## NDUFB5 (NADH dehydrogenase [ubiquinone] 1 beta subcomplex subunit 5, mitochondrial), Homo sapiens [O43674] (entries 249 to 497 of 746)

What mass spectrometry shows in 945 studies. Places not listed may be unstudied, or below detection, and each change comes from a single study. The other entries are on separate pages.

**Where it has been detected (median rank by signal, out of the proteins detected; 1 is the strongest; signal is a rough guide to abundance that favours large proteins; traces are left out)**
  CuFi-5 cells — rank 1800 of 3700 (1 study)
  neural progenitor cells — rank 2500 of 7300 (3 studies, 1900 to 2600)
  tonsil — rank 2100 of 5000 (1 study)
  cholangiocytes — rank 2500 of 7500 (1 study)
  HCT116 cells — rank 2300 of 6300 (20 studies, middle half 2000 to 2700)
  SNU-C5 cells (Homo sapiens with Escherichia coli) — rank 2800 of 9100 (1 study)
  NIH:OVCAR-3 cells — rank 2100 of 4900 (1 study)
  peripheral blood AML blasts — rank 2200 of 5500 (1 study)
  A549-ACE2 cells (Homo sapiens with Severe acute respiratory syndrome-related coronavirus) — rank 2200 of 5700 (1 study)
  CD34+ bone marrow cells — rank 1900 of 4100 (1 study)
  breast tumor — rank 2000 of 4600 (3 studies, 1500 to 2200)
  SNU-C5 cells — rank 2600 of 8000 (1 study)
  WPMY-1 cells — rank 1600 of 3100 (1 study)
  Huh7 cells (Homo sapiens with Severe acute respiratory syndrome coronavirus 2) — rank 2600 of 7600 (1 study)
  OKF6/TERT1 cells — rank 1900 of 4100 (1 study)
  esophagus — rank 2300 of 5900 (2 studies, 2100 to 2400)
  neuroblastoma cells — rank 1800 of 3800 (1 study)
  peripheral blood leukocytes — rank 1900 of 4100 (1 study)
  memory T cells — rank 2200 of 5500 (1 study)
  lung adenocarcinoma cells — rank 2500 of 7100 (2 studies, 2300 to 2800)
  skin fibroblasts — rank 2000 of 4500 (5 studies, 1500 to 5400)
  pericytes (Homo sapiens with Severe acute respiratory syndrome coronavirus 2) — rank 2400 of 6500 (1 study)
  PNT1A cells — rank 2200 of 5300 (1 study)
  H1944 cells — rank 1500 of 2700 (1 study)
  RT-112 cells — rank 1500 of 2600 (1 study)
  HT-1080 cells — rank 2400 of 6600 (4 studies, 1700 to 3300)
  esophageal epithelium — rank 1500 of 2500 (1 study)
  ileum — rank 1800 of 3500 (1 study)
  A375 cells — rank 2300 of 6000 (11 studies, middle half 2100 to 3800)
  SK-MEL-147 cells — rank 2700 of 8000 (1 study)
  iPS cells — rank 2600 of 7100 (2 studies, 2400 to 2800)
  lung tumor — rank 2500 of 6600 (3 studies, 1700 to 2700)
  LNCaP cells — rank 2400 of 6300 (5 studies, 940 to 3600)
  A549 cells — rank 2500 of 6900 (21 studies, middle half 2100 to 2800)
  HEK293T cells — rank 2400 of 6300 (23 studies, middle half 1800 to 3000)
  PeTa cells — rank 1800 of 3700 (1 study)
  bone marrow stromal stem cells — rank 1900 of 3700 (1 study)
  brown adipocytes — rank 1700 of 3100 (1 study)
  OCI-AML3 cells — rank 2000 of 4300 (3 studies, 670 to 2800)
  A549 cells (Homo sapiens with Influenza A virus) — rank 2600 of 7100 (4 studies, 1800 to 2700)
  colon cancer cells — rank 2400 of 6100 (1 study)
  cardiac microtissue — rank 1800 of 3300 (1 study)
  UPMD2 cells — rank 1700 of 3200 (1 study)
  prostate tumor orthograft (Homo sapiens with Mus musculus) — rank 1700 of 3000 (1 study)
  GSC456 glioblastoma stem cells — rank 2600 of 7000 (1 study)
  induced pluripotent stem cells — rank 2700 of 7700 (15 studies, middle half 2300 to 3800)
  brain organoids (Homo sapiens with Oropouche virus) — rank 2200 of 5200 (1 study)
  OCI-AML2 cells — rank 2200 of 5200 (2 studies, 2000 to 2500)
  VCaP cells — rank 2500 of 6300 (2 studies, 1300 to 3600)
  retinal pigment epithelium — rank 2600 of 7100 (1 study)
  iPSC-derived astrocytes — rank 2600 of 6800 (4 studies, 1200 to 4200)
  A549-ACE2 cells (Homo sapiens with Severe acute respiratory syndrome coronavirus 2) — rank 2300 of 5700 (3 studies, 2200 to 3500)
  AGS cells — rank 2300 of 5300 (3 studies, 1500 to 4200)
  HFF-1 cells (Homo sapiens with Monkeypox virus) — rank 1700 of 3000 (1 study)
  skin — rank 2300 of 5200 (3 studies, 1000 to 3300)
  NCI-H2030 cells — rank 2300 of 5600 (2 studies, 2000 to 2700)
  RERF-LC-KJ cells — rank 1800 of 3300 (1 study)
  Hs 766T cells — rank 1600 of 2700 (1 study)
  sensorimotor cortex — rank 1800 of 3200 (1 study)
  THP-1 cells — rank 2400 of 5900 (11 studies, middle half 2000 to 2600)
  meninges — rank 1500 of 2400 (1 study)
  HMC3 cells — rank 2800 of 8100 (2 studies, 1700 to 3900)
  Calu-3 cells (Homo sapiens with Severe acute respiratory syndrome coronavirus 2) — rank 2700 of 7400 (4 studies, 2000 to 3400)
  NCI-H660 cells — rank 3100 of 9500 (1 study)
  A549-ACE2 cells — rank 2400 of 5700 (3 studies, 2100 to 3500)
  urothelial tumoroids — rank 2000 of 3800 (1 study)
  iPSC-derived cardiac cells — rank 2600 of 6800 (1 study)
  H9 embryonic stem cells — rank 2100 of 4600 (1 study)
  bone marrow mesenchymal progenitor cells — rank 1900 of 3500 (1 study)
  A2780 cells — rank 2700 of 7300 (3 studies, 2000 to 4700)
  SW1463 cells — rank 3000 of 8600 (1 study)
  hepatocyte spheroids — rank 1900 of 3400 (2 studies, 1800 to 1900)
  Ewing sarcoma xenograft tumors (Homo sapiens with Mus musculus) — rank 2400 of 5600 (1 study)
  placenta barrier model — rank 2700 of 7000 (1 study)
  HaCaT cells — rank 2700 of 7100 (4 studies, 610 to 3900)
  pancreatic neuroendocrine neoplasm — rank 2700 of 7000 (1 study)
  RKO cells — rank 2700 of 7000 (5 studies, 1200 to 3200)
  OMM2.5 cells — rank 1900 of 3400 (1 study)
  HUVEC — rank 2800 of 7500 (4 studies, 1200 to 3400)
  breast — rank 2500 of 5900 (3 studies, 1800 to 4100)
  RPE1 cells — rank 2300 of 5100 (2 studies, 1800 to 2700)
  KYSE-270 cells — rank 2900 of 8300 (1 study)
  SKOV3-IP1 cells — rank 2600 of 6300 (1 study)
  DAOY cells — rank 2700 of 7000 (1 study)
  2-cell embryo — rank 2500 of 6100 (1 study)
  fibroblasts — rank 2700 of 6800 (5 studies, 1800 to 4000)
  ascending colon — rank 1500 of 2300 (1 study)
  T-REx-293 cells — rank 3100 of 8900 (1 study)
  KURAMOCHI cells — rank 2300 of 5100 (1 study)
  keratinocytes — rank 2100 of 4100 (6 studies, 140 to 2800)
  OE33 cells — rank 2200 of 4600 (2 studies, 1500 to 2900)
  HT-29 cells — rank 2800 of 7500 (5 studies, 270 to 3800)
  LS1034 cells — rank 2900 of 7900 (1 study)
  iPSC-derived retinal pigment epithelium — rank 2900 of 7600 (1 study)
  hematopoietic stem cells — rank 1900 of 3500 (1 study)
  bone marrow mesenchymal stromal cells — rank 2300 of 4800 (2 studies)
  kidney endothelial cells — rank 3000 of 8500 (1 study)
  hepatocyte-like cells — rank 1900 of 3300 (1 study)
  giant cell tumor of bone cells — rank 2800 of 7000 (1 study)
  HFF-1 cells (Homo sapiens with Human betaherpesvirus 5) — rank 2400 of 5100 (1 study)
  T24 cells — rank 2500 of 5700 (3 studies, 1500 to 4100)
  A549 cells (Homo sapiens with Influenza B virus) — rank 2400 of 5300 (1 study)
  chronic lymphocytic leukemia cells — rank 2100 of 3800 (3 studies, 1900 to 2300)
  medulloblastoma tumor — rank 3000 of 8300 (1 study)
  SK-MEL-2 cells — rank 2700 of 6600 (1 study)
  SF188 cells — rank 1800 of 2800 (1 study)
  ovarian clear cell carcinoma cells — rank 2600 of 6100 (1 study)
  dermal fibroblasts — rank 2500 of 5700 (6 studies, 1700 to 3500)
  pancreatic tumor — rank 3000 of 8200 (2 studies, 2700 to 3400)
  EBC-1 cells — rank 2800 of 7100 (1 study)
  ovarian carcinoma — rank 2200 of 4400 (1 study)
  monocytes — rank 2000 of 3400 (2 studies, 1400 to 2500)
  colon mucosa — rank 2100 of 3700 (4 studies, 1800 to 2600)
  cultured adipocytes — rank 2600 of 6000 (1 study)
  lung endothelial cells — rank 3100 of 8500 (1 study)
  hepatic stellate cells — rank 2700 of 6400 (1 study)
  A549 cells (Homo sapiens with Human adenovirus C serotype 5) — rank 2500 of 5600 (1 study)
  TEX cells — rank 2800 of 6800 (1 study)
  melanoma — rank 2700 of 6100 (2 studies, 2200 to 3100)
  B cells — rank 2400 of 4900 (2 studies, 1000 to 3800)
  fibroblasts (Homo sapiens with Human betaherpesvirus 5) — rank 2800 of 6900 (1 study)
  DKFZ-BT66 cells — rank 2600 of 5700 (1 study)
  peripheral blood leukemia cells — rank 2600 of 5600 (3 studies, 2300 to 2800)
  SIG-M5 cells — rank 2600 of 5800 (1 study)
  MOLM-13 cells — rank 3000 of 7600 (2 studies, 2400 to 3600)
  NLF cells — rank 2100 of 3600 (1 study)
  ovarian tumor — rank 3000 of 7300 (3 studies, 1500 to 3200)
  HEL92.1.7 cells — rank 2600 of 5800 (1 study)
  NB4 cells — rank 2700 of 6000 (1 study)
  liver endothelial cells — rank 3200 of 8400 (1 study)
  medulloblastoma — rank 3000 of 7700 (2 studies, 3000 to 3100)
  Panc-1 cells — rank 2800 of 6600 (5 studies, 1600 to 3100)
  293T cells (Homo sapiens with Severe acute respiratory syndrome coronavirus 2) — rank 3000 of 7600 (1 study)
  middle temporal gyrus — rank 2000 of 3200 (1 study)
  BT-20 cells — rank 2700 of 6000 (2 studies, 2400 to 3000)
  neutrophils — rank 2500 of 5000 (1 study)
  kidney tubular epithelial cells — rank 3400 of 9200 (1 study)
  brain microvascular endothelial cells — rank 2800 of 6500 (2 studies, 2700 to 2900)
  Caco-2 cells (Homo sapiens with Severe acute respiratory syndrome coronavirus 2) — rank 2500 of 5200 (3 studies, 2400 to 3900)
  PC-3 cells — rank 3000 of 7200 (6 studies, 1300 to 3800)
  hepatic progenitor cells — rank 2000 of 3400 (1 study)
  UT-7 cells — rank 2700 of 5900 (1 study)
  THP-1 cells (Homo sapiens with Semliki Forest virus) — rank 2500 of 4900 (1 study)
  osteosarcoma cells — rank 3000 of 7100 (1 study)
  cardiac endothelial cells — rank 3300 of 8400 (1 study)
  motor cortex — rank 2000 of 3000 (1 study)
  foreskin fibroblasts — rank 2500 of 5100 (2 studies, 2000 to 3100)
  293T cells — rank 3100 of 7600 (1 study)
  SD-1 cells — rank 2700 of 5700 (1 study)
  EOL-1 cells — rank 2700 of 5900 (1 study)
  cervical squamous cell carcinoma cells — rank 2800 of 6300 (1 study)
  HepAD38 cells — rank 2400 of 4400 (1 study)
  OE19 cells — rank 2000 of 3200 (1 study)
  granulosa cells — rank 2400 of 4600 (1 study)
  K029A cells — rank 2900 of 6600 (1 study)
  glioblastoma stem cells — rank 2100 of 3400 (1 study)
  WaGa cells (Homo sapiens with Merkel cell polyomavirus) — rank 2300 of 4200 (1 study)
  mitral valve — rank 2000 of 3000 (1 study)
  aortic endothelial cells — rank 3300 of 8600 (1 study)
  SK-OV-3 cells — rank 2500 of 4900 (2 studies, 2000 to 3100)
  SKM-1 cells — rank 2800 of 6000 (1 study)
  U1 cells (Homo sapiens with Human immunodeficiency virus 1) — rank 2900 of 6400 (1 study)
  NCI-H1650 cells — rank 2100 of 3300 (1 study)
  synovial fibroblasts — rank 2800 of 6000 (1 study)
  peripheral blood mononuclear cells — rank 2900 of 6100 (4 studies, 1100 to 3700)
  brain endothelial cells — rank 3400 of 8500 (1 study)
  thymus — rank 2000 of 3100 (1 study)
  CD8+ T cell clones — rank 2000 of 2800 (1 study)
  Burkitt lymphoma tumor — rank 2600 of 4900 (1 study)
  MDA-MB-231 cells — rank 2700 of 5400 (14 studies, middle half 2200 to 3500)
  PL-21 cells — rank 2800 of 5700 (1 study)
  AsPC-1 cells — rank 3000 of 6700 (1 study)
  fibroblasts (Homo sapiens with human cytomegalovirus) — rank 3000 of 6600 (1 study)
  HCCLM3 cells — rank 2900 of 5800 (1 study)
  T cells — rank 2400 of 4000 (5 studies, 1700 to 2900)
  U2OS cells — rank 3100 of 6700 (12 studies, middle half 2500 to 3800)
  A549-hACE2 cells — rank 3100 of 6700 (1 study)
  GAMG cells — rank 3200 of 7400 (1 study)
  ES-2 cells — rank 2600 of 4800 (1 study)
  IGROV1 cells — rank 2700 of 5200 (1 study)
  HFFF2 cells — rank 3100 of 6700 (1 study)
  MIA PaCa-2 cells — rank 3000 of 6100 (7 studies, 2500 to 3700)
  MOLT-4 cells — rank 3000 of 6100 (1 study)
  HFFF2 cells (Homo sapiens with Human betaherpesvirus 5) — rank 3200 of 6800 (1 study)
  Hs 578T cells — rank 2900 of 5800 (1 study)
  blood outgrowth endothelial cells — rank 3500 of 8300 (1 study)
  T2 cells — rank 2600 of 4700 (1 study)
  MKL-1 cells (Homo sapiens with Merkel cell polyomavirus) — rank 2400 of 3900 (1 study)
  iPSC-derived neuronal cells — rank 3400 of 7600 (1 study)
  DLD-1 cells — rank 3400 of 7800 (4 studies, 2000 to 4300)
  KG-1 cells — rank 3000 of 6000 (1 study)
  cardiac fibroblasts — rank 2200 of 3200 (2 studies, 1700 to 2700)
  Tig120 fibroblasts — rank 2300 of 3500 (1 study)
  mammary xenograft tumor (Homo sapiens with Mus musculus) — rank 3500 of 8100 (1 study)
  GP2d cells — rank 3100 of 6200 (1 study)
  RD cells — rank 3400 of 7700 (2 studies, 3300 to 3600)
  bone marrow mesenchymal stem cells — rank 3300 of 7100 (1 study)
  Jurkat cells — rank 3200 of 6700 (10 studies, middle half 2300 to 4000)
  intracellular in epithelial cells (Pseudomonas aeruginosa with Homo sapiens) — rank 2500 of 4200 (1 study)
  coronary artery smooth muscle cells — rank 2500 of 4000 (1 study)
  synovial membrane — rank 3300 of 7000 (1 study)
  OPM-2 cells — rank 3500 of 8100 (1 study)
  A549-hACE2 cells (Homo sapiens with Severe acute respiratory syndrome coronavirus 2) — rank 3200 of 6700 (1 study)
  MDA-MB-415 cells — rank 2500 of 4000 (1 study)
  endothelial cells — rank 2600 of 4300 (1 study)
  SK-N-SH cells (Homo sapiens with Severe acute respiratory syndrome coronavirus 2) — rank 2700 of 4600 (1 study)
  Caco-2 cells — rank 2700 of 4500 (3 studies, 1400 to 3800)
  cortical organoids — rank 2800 of 4900 (3 studies, 2400 to 3000)
  Huh7 cells (Homo sapiens with SARS coronavirus) — rank 3200 of 6500 (1 study)
  MM6 cells — rank 3100 of 5900 (1 study)
  pancreatic stellate cells — rank 2600 of 4200 (1 study)
  kidney tubules — rank 2800 of 5000 (1 study)
  RS4;11 cells — rank 3100 of 5800 (1 study)
  osteoblasts — rank 3400 of 7100 (1 study)
  endothelial colony forming cells — rank 3700 of 8300 (1 study)
  blood — rank 2300 of 3400 (1 study)
  CaOV3 cells — rank 2900 of 5000 (1 study)
  olfactory mucosa — rank 2300 of 3300 (1 study)
  intermediate monocytes — rank 2600 of 4100 (1 study)
  PLB-985 cells — rank 3100 of 5900 (1 study)
  OVCAR-8 cells — rank 3200 of 6300 (2 studies, 3000 to 3500)
  blood neutrophils — rank 2900 of 5000 (1 study)
  enteroids — rank 3200 of 6300 (1 study)
  iPSC-derived myoblasts — rank 3100 of 5700 (1 study)
  H4 cells — rank 2900 of 5100 (1 study)
  TT cells — rank 3700 of 8100 (1 study)
  pancreatic islets — rank 3100 of 5800 (2 studies, 3000 to 3200)
  A-498 cells — rank 3500 of 7400 (1 study)
  OCI-AML5 cells — rank 3200 of 5900 (1 study)
  U251 cells — rank 3400 of 6600 (2 studies, 3200 to 3600)
  exocrine pancreas parenchyma — rank 3200 of 5900 (1 study)
  MDA-MB-468 cells — rank 3000 of 5400 (4 studies, 2100 to 5100)
  SET-2 cells — rank 3200 of 5900 (1 study)
  midbrain organoids — rank 3300 of 6300 (1 study)
  femoral artery — rank 2500 of 3600 (1 study)
  ME-1 cells — rank 3200 of 5800 (1 study)
  BT-549 cells — rank 3100 of 5400 (2 studies, 1400 to 4800)
  pluripotent stem cell-derived neurons — rank 2700 of 4100 (1 study)
  LPS141 cells — rank 3400 of 6600 (1 study)
  UM-UC-3 cells — rank 3000 of 5200 (1 study)
  HUVEC-CS cells — rank 3200 of 5900 (1 study)
  acute myeloid leukemia cells — rank 2800 of 4300 (1 study)
  MelJuSo cells — rank 3000 of 5000 (2 studies, 2200 to 3800)
  H441 cells — rank 3700 of 7700 (2 studies, 3500 to 3900)
  NCI-H1568 cells — rank 3600 of 7200 (1 study)
  thyroid gland — rank 2700 of 4000 (1 study)
  skin-derived mast cells — rank 2700 of 4100 (1 study)
  451Lu cells — rank 2700 of 4000 (1 study)
  OCI-Ly1 cells — rank 3800 of 7900 (1 study)